== Methylmalonate-semialdehyde dehydrogenase [acylating], mitochondrial (ALDH6B2) in Arabidopsis thaliana ==

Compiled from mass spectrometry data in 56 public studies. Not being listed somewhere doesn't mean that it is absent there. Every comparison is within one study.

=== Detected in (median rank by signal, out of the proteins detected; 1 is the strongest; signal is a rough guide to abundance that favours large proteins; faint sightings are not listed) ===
• seed | #470 of 4400 (2 studies, 400 to 540)
• dry seed | #660 of 2800 (1 study)
• root | #990 of 4800 (7 studies, 310 to 1100)
• embryo | #620 of 1900 (1 study)
• cultured cells | #1000 of 5100 (2 studies, 890 to 1200)
• leaf epidermis | #900 of 3700 (1 study)
• leaf epidermis (Arabidopsis thaliana with Fusarium graminearum) | #900 of 3600 (1 study)
• seedling | #1100 of 4000 (17 studies, middle half 900 to 1300)
• cell suspension culture | #1300 of 4800 (1 study)
• leaf | #1000 of 2800 (11 studies, middle half 910 to 1200)
• seedling (Arabidopsis thaliana with Actinacidiphila bryophytorum) | #940 of 2400 (1 study)
• seedling (Arabidopsis thaliana with Actinacidiphila cocklensis) | #950 of 2400 (1 study)
• rosette | #1400 of 3800 (3 studies, 1200 to 2100)
• mature pollen | #1500 of 3700 (1 study)
• whole plant | #1700 of 4600 (5 studies, 790 to 2900)
• shoot | #1700 of 4100 (6 studies, 320 to 2900)

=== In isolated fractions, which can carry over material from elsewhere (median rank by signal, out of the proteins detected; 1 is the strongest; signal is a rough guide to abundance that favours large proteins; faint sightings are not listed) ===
• hypocotyl, cytosol | #460 of 2900 (1 study)
• chloroplasts | #520 of 3700 (1 study)
• seed, monosomes | #690 of 6300 (1 study)
• leaf apoplast, apoplastic fluid (Arabidopsis thaliana with Albugo laibachii) | #470 of 2000 (1 study)
• leaf apoplast, apoplastic fluid | #460 of 1800 (1 study)
• leaf apoplast, apoplastic fluid (Arabidopsis thaliana with Albugo candida) | #610 of 2000 (1 study)
• seed, polysomes | #1000 of 5300 (1 study)

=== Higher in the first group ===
• Cvi-0 vs Col-0, imbibed seeds, monosomal fraction [seeds of Arabidopsis thaliana accession Cvi-0 vs seeds of Arabidopsis thaliana accession Col-0]: 3.1× (n=3)
• Cvi-0 vs Col-0, imbibed seeds, polysomal fraction [seeds of Arabidopsis thaliana accession Cvi-0 vs seeds of Arabidopsis thaliana accession Col-0]: 2.4× (n=3)
• clpc1 mutant vs wild type [seedlings of Arabidopsis thaliana Col-0]: 1.5× (n=3)
• gun1-101 clpc1 double mutant (20 days) vs wild type (11 days) [seedlings of Arabidopsis thaliana Col-0]: 1.5× (n=3)
• var1-1 mutant vs wild type, under cold stress at 12 °C [whole Arabidopsis thaliana plants]: 1.8× (n=3)
• carbon starvation vs control with carbon [Arabidopsis thaliana Col-0 plants]: 3.6× (n=4)
• carbon starvation vs control with carbon, in atg5 knockout [Arabidopsis thaliana plants]: 3.4× (n=4)
• carbon starvation vs control with carbon, in atg7 knockout [Arabidopsis thaliana plants]: 3.7× (n=4)
• carbon starvation vs control with carbon, in atg8 nine-gene mutant [Arabidopsis thaliana plants]: 3.5× (n=4)

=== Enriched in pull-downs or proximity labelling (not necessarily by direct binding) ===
• MTF BirA mitochondrial pull-down vs wild-type control pull-down [streptavidin pull-downs of mitochondria from Arabidopsis thaliana root cell cultures]: 2.9× (n=3)
• mRACE pull-down of MTF-labelled mitochondria vs wild-type negative control, root cultures [mRACE affinity purifications from Arabidopsis thaliana root cultures]: 2.7× (n=3)
• mRACE pull-down of MTF-labelled mitochondria vs wild-type negative control, seedlings [mRACE affinity purifications from seedlings of Arabidopsis thaliana]: 2.1× (n=4)